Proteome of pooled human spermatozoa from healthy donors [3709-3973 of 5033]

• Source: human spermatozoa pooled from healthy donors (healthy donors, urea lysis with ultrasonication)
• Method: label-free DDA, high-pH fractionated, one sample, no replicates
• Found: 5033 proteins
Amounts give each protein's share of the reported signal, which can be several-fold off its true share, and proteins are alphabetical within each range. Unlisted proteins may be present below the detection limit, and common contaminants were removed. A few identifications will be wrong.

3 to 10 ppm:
gene name	name
A4GALT	Lactosylceramide 4-alpha-galactosyltransferase
ABCA5	Cholesterol transporter ABCA5
ABCC4	ATP-binding cassette sub-family C member 4
ABHD12	Lysophosphatidylserine lipase ABHD12
ACACB	Acetyl-CoA carboxylase 2
ACP6	Lysophosphatidic acid phosphatase type 6
ACSL4	Long-chain-fatty-acid--CoA ligase 4
AMPD3	AMP deaminase 3
ANAPC1	Anaphase-promoting complex subunit 1
ANAPC4	Anaphase-promoting complex subunit 4
ANAPC7	Anaphase-promoting complex subunit 7
ANKIB1	Ankyrin repeat and IBR domain-containing protein 1
ANKRD13A	Ankyrin repeat domain-containing protein 13A
ANKRD27	Ankyrin repeat domain-containing protein 27
ANTXR2	Anthrax toxin receptor 2
AP3M2	AP-3 complex subunit mu-2
APOBEC3G	DNA dC->dU-editing enzyme APOBEC-3G
APOOL	MICOS complex subunit MIC27
AQP2	Aquaporin-2
ARHGAP27	Rho GTPase-activating protein 27
ARHGAP29	Rho GTPase-activating protein 29
ARHGAP5	Rho GTPase-activating protein 5
ARL6	ADP-ribosylation factor-like protein 6
ASCC2	Activating signal cointegrator 1 complex subunit 2
ASPH	Aspartyl/asparaginyl beta-hydroxylase
ATAD3B/ATAD3C	ATPase family AAA domain-containing protein 3B
ATL2	Atlastin-2
ATP6V0A2	V-type proton ATPase 116 kDa subunit a 2
AVL9	Late secretory pathway protein AVL9 homolog
BBS4	BBSome complex member BBS4
BBS9	Protein PTHB1
BECN1	Beclin-1
BGN/DCN	Biglycan
BLOC1S2	Biogenesis of lysosome-related organelles complex 1 subunit 2
BLTP3B	Bridge-like lipid transfer protein family member 3B
BPNT2	Golgi-resident adenosine 3',5'-bisphosphate 3'-phosphatase
BRAP	BRCA1-associated protein
BRAT1	Integrator complex assembly factor BRAT1
BTN2A1	Butyrophilin subfamily 2 member A1
C6orf89	Bombesin receptor-activated protein C6orf89
C8orf82	UPF0598 protein C8orf82
CASP9	Caspase-9
CASTOR1	Cytosolic arginine sensor for mTORC1 subunit 1
CCDC18	Coiled-coil domain-containing protein 18
CCDC186	Coiled-coil domain-containing protein 186
CCDC196	Coiled-coil domain-containing protein 196
CCDC33	Coiled-coil domain-containing protein 33
CCDC93	Coiled-coil domain-containing protein 93
CCM2	Cerebral cavernous malformations 2 protein
CD99	CD99 antigen
CDC123	Translation initiation factor eIF2 assembly protein
CDC34	Ubiquitin-conjugating enzyme E2 R1
CEP170	Centrosomal protein of 170 kDa
CEP70	Centrosomal protein of 70 kDa
CFAP74	Cilia- and flagella-associated protein 74
CFTR	Cystic fibrosis transmembrane conductance regulator
CGN	Cingulin
CHKA	Choline kinase alpha
CHMP1B	Charged multivesicular body protein 1b
CKLF	Chemokine-like factor
CLDN3	Claudin-3
COA3	Cytochrome c oxidase assembly factor 3 homolog, mitochondrial
COMMD10	COMM domain-containing protein 10
COMMD2	COMM domain-containing protein 2
CORO2A	Coronin-2A
COX7A2L	Cytochrome c oxidase subunit 7A2-like, mitochondrial
CRISP3	Cysteine-rich secretory protein 3
CRKL	Crk-like protein
CRPPA	D-ribitol-5-phosphate cytidylyltransferase
CTNND1	Catenin delta-1
CTTNBP2NL	CTTNBP2 N-terminal-like protein
DCK	Deoxycytidine kinase
DCTPP1	dCTP pyrophosphatase 1
DDHD2	Triacylglycerol hydrolase DDHD2
DDX39A	ATP-dependent RNA helicase DDX39A
DDX4	Probable ATP-dependent RNA helicase DDX4
DEF6	Differentially expressed in FDCP 6 homolog
DEGS1	Sphingolipid delta(4)-desaturase DES1
DENND10/DENND10P1	DENN domain-containing protein 10
DGLUCY	D-glutamate cyclase, mitochondrial
DHODH	Dihydroorotate dehydrogenase (quinone), mitochondrial
DHPS	Deoxyhypusine synthase
DHRS13	Dehydrogenase/reductase SDR family member 13
DHTKD1	2-oxoadipate dehydrogenase complex component E1
DHX15	ATP-dependent RNA helicase DHX15
DNAAF10	Dynein axonemal assembly factor 10
DNAJB12	DnaJ homolog subfamily B member 12
DPP9	Dipeptidyl peptidase 9
DPYS	Dihydropyrimidinase
DUSP22	Dual specificity protein phosphatase 22
DYNC2I1	Cytoplasmic dynein 2 intermediate chain 1
EMC2	ER membrane protein complex subunit 2
EMC6	ER membrane protein complex subunit 6
EMC7	Endoplasmic reticulum membrane protein complex subunit 7
ENPP4	Bis(5'-adenosyl)-triphosphatase ENPP4
EPS8	Epidermal growth factor receptor kinase substrate 8
ERH	Enhancer of rudimentary homolog
EXOSC8	Exosome complex component RRP43
FAM83F	Protein FAM83F
FBXL20	F-box/LRR-repeat protein 20
FBXW5	F-box/WD repeat-containing protein 5
FCHO2	F-BAR domain only protein 2
FER	Tyrosine-protein kinase Fer
FHL2	Four and a half LIM domains protein 2
FN3KRP	Ketosamine-3-kinase
FNBP1L	Formin-binding protein 1-like
FNDC3A	Fibronectin type-III domain-containing protein 3A
FSCN1	Fascin
FSD1L	FSD1-like protein
GCC1	GRIP and coiled-coil domain-containing protein 1
GCNT2	N-acetyllactosaminide beta-1,6-N-acetylglucosaminyl-transferase
GMIP	GEM-interacting protein
GNG10	Guanine nucleotide-binding protein G(I)/G(S)/G(O) subunit gamma-10
GPRASP2/GPRASP1	G-protein coupled receptor-associated sorting protein 2
GRK6	G protein-coupled receptor kinase 6
GSTA4	Glutathione S-transferase A4
HELZ2	3'-5' exoribonuclease HELZ2
HNRNPH1	Heterogeneous nuclear ribonucleoprotein H
HOMER2	Homer protein homolog 2
HSD11B2	11-beta-hydroxysteroid dehydrogenase type 2
IFRD2	Interferon-related developmental regulator 2
IKBKG	NF-kappa-B essential modulator
INF2	Inverted formin-2
INTS11	Integrator complex subunit 11
ISCA2	Iron-sulfur cluster assembly 2 homolog, mitochondrial
ISG15	Ubiquitin-like protein ISG15
JMJD8	JmjC domain-containing protein 8
KCMF1	E3 ubiquitin-protein ligase KCMF1
KCNU1	Potassium channel subfamily U member 1
KIAA1217	Sickle tail protein homolog
LDHAL6A	L-lactate dehydrogenase A-like 6A
LDLR	Low-density lipoprotein receptor
LEFTY1/LEFTY2	Left-right determination factor 1
LENG9	Leukocyte receptor cluster member 9
LIPT2	Octanoyl-[acyl-carrier-protein]:protein N-octanoyltransferase LIPT2, mitochondrial
LRP2BP	LRP2-binding protein
LSAMP	Limbic system-associated membrane protein
LYZ	Lysozyme C
MAP1S	Microtubule-associated protein 1S
MAP3K2	Mitogen-activated protein kinase kinase kinase 2
MAP4K2	Mitogen-activated protein kinase kinase kinase kinase 2
MAPRE2	Microtubule-associated protein RP/EB family member 2
METTL26	Methyltransferase-like 26
MMEL1	Membrane metallo-endopeptidase-like 1
MTMR1	Phosphatidylinositol-3-phosphate phosphatase MTMR1
NAA16	N-alpha-acetyltransferase 16, NatA auxiliary subunit
NAA25	N-alpha-acetyltransferase 25, NatB auxiliary subunit
NDUFA7	NADH dehydrogenase [ubiquinone] 1 alpha subcomplex subunit 7
NDUFS5	NADH dehydrogenase [ubiquinone] iron-sulfur protein 5
NENF	Neudesin
NOB1	RNA-binding protein NOB1
NSUN2	RNA cytosine C(5)-methyltransferase NSUN2
OFD1	Centriole and centriolar satellite protein OFD1
OGFR	Opioid growth factor receptor
OPRPN	Opiorphin prepropeptide
OXR1	Oxidation resistance protein 1
P3H2	Prolyl 3-hydroxylase 2
PABPC4	Polyadenylate-binding protein 4
PACSIN3	Protein kinase C and casein kinase substrate in neurons protein 3
PARL	Presenilin-associated rhomboid-like protein, mitochondrial
PARP4	Protein mono-ADP-ribosyltransferase PARP4
PDE10A	cAMP and cAMP-inhibited cGMP 3',5'-cyclic phosphodiesterase 10A
PHACTR4	Phosphatase and actin regulator 4
PHYHIPL	Phytanoyl-CoA hydroxylase-interacting protein-like
PIGK	GPI-anchor transamidase
PIH1D1	PIH1 domain-containing protein 1
PIK3AP1	Phosphoinositide 3-kinase adapter protein 1
PIPSL	Putative PIP5K1A and PSMD4-like protein
PLBD1	Phospholipase B-like 1
PLCB3	1-phosphatidylinositol 4,5-bisphosphate phosphodiesterase beta-3
PLIN5	Perilipin-5
PNPLA2	Patatin-like phospholipase domain-containing protein 2
PON3	Serum paraoxonase/lactonase 3
PPIP5K1	Inositol hexakisphosphate and diphosphoinositol-pentakisphosphate kinase 1
PPIP5K2	Inositol hexakisphosphate and diphosphoinositol-pentakisphosphate kinase 2
PPM1F	Protein phosphatase 1F
PPP1R13L	RelA-associated inhibitor
PRKAB2	5'-AMP-activated protein kinase subunit beta-2
PROM2	Prominin-2
PRSS12	Neurotrypsin
PSMB9	Proteasome subunit beta type-9
PSMG3	Proteasome assembly chaperone 3
PUDP	Pseudouridine-5'-phosphatase
QPRT	Nicotinate-nucleotide pyrophosphorylase [carboxylating]
QTRT1	Queuine tRNA-ribosyltransferase catalytic subunit 1
RANBP10	Ran-binding protein 10
RANGRF	Ran guanine nucleotide release factor
REEP3	Receptor expression-enhancing protein 3
RETREG2	Reticulophagy regulator 2
RFFL	E3 ubiquitin-protein ligase rififylin
RFT1	Man(5)GlcNAc(2)-PP-dolichol translocation protein RFT1
RHEB	GTP-binding protein Rheb
RILPL1	RILP-like protein 1
RIPOR1	Rho family-interacting cell polarization regulator 1
RLIG1	RNA ligase 1
RPGR	X-linked retinitis pigmentosa GTPase regulator
RPL37A	Large ribosomal subunit protein eL43
SAXO3	Stabilizer of axonemal microtubules 3
SBF2	Myotubularin-related protein 13
SBSPON	Somatomedin-B and thrombospondin type-1 domain-containing protein
SCRN3	Secernin-3
SEMA3E	Semaphorin-3E
SEPTIN11	Septin-11
SERINC1	Serine incorporator 1
SFRP1	Secreted frizzled-related protein 1
SH2D3A	SH2 domain-containing protein 3A
SLC27A1	Long-chain fatty acid transport protein 1
SLC30A6	Zinc transporter 6
SLC33A1	Acetyl-coenzyme A transporter 1
SLC36A1	Proton-coupled amino acid transporter 1
SLC4A4	Electrogenic sodium bicarbonate cotransporter 1
SLC9A1	Sodium/hydrogen exchanger 1
SMAD2	Mothers against decapentaplegic homolog 2
SMYD3	Histone-lysine N-methyltransferase SMYD3
SNUPN	Snurportin-1
SNX18	Sorting nexin-18
SOCS2	Suppressor of cytokine signaling 2
SPAG1	Sperm-associated antigen 1
SPATA31D4/SPATA31D3	Spermatogenesis-associated protein 31D4
SPATA31E1	Spermatogenesis-associated protein 31E1
SPMAP2	Sperm microtubule associated protein 2
SPRYD3	SPRY domain-containing protein 3
SRSF7	Serine/arginine-rich splicing factor 7
STARD13	StAR-related lipid transfer protein 13
STEAP1	STEAP1 protein
STK33	Serine/threonine-protein kinase 33
STK38	Serine/threonine-protein kinase 38
STRN	Striatin
SUPV3L1	ATP-dependent RNA helicase SUPV3L1, mitochondrial
SYNE1	Nesprin-1
SYT1	Synaptotagmin-1
TACO1	Translational activator of cytochrome c oxidase 1
TACSTD2	Tumor-associated calcium signal transducer 2
TBC1D10A	TBC1 domain family member 10A
TBC1D23	TBC1 domain family member 23
THEM4	Acyl-coenzyme A thioesterase THEM4
THNSL2	Threonine synthase-like 2
TIAL1	Nucleolysin TIAR
TIMP2	Metalloproteinase inhibitor 2
TLCD3A	TLC domain-containing protein 3A
TMCO1	Calcium load-activated calcium channel
TMEM184A	Transmembrane protein 184A
TMEM263	Transmembrane protein 263
TMEM41B	Transmembrane protein 41B
TMX3	Protein disulfide-isomerase TMX3
TOMM5	Mitochondrial import receptor subunit TOM5 homolog
TOR4A	Torsin-4A
TRAPPC6B	Trafficking protein particle complex subunit 6B
TRIM3	Tripartite motif-containing protein 3
TRIM68	E3 ubiquitin-protein ligase TRIM68
TRIP6	Thyroid receptor-interacting protein 6
TSC22D2/TSC22D1	TSC22 domain family protein 2
TTC19	Tetratricopeptide repeat protein 19, mitochondrial
UBAC1	Ubiquitin-associated domain-containing protein 1
UBE2D1/UBE2D4	Ubiquitin-conjugating enzyme E2 D1
UBE2F	NEDD8-conjugating enzyme UBE2F
UBE2G1	Ubiquitin-conjugating enzyme E2 G1
UBL7	Ubiquitin-like protein 7
USP25	Ubiquitin carboxyl-terminal hydrolase 25
UVRAG	UV radiation resistance-associated gene protein
WASH6P/WASH3P/WASH2P/…	WAS protein family homolog 6
YARS2	Tyrosine--tRNA ligase, mitochondrial
YPEL5	Protein yippee-like 5
ZC3HAV1L	Zinc finger CCCH-type antiviral protein 1-like
ZNF185	Zinc finger protein 185